# Luteolin 7-glucoside

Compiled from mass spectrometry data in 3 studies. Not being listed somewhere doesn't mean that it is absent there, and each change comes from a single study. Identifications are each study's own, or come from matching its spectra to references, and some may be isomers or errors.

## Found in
- small intestine contents (Mus musculus): 1 study
- flag leaf (Oryza sativa): 1 study
- fruit (Phoenix dactylifera): 1 study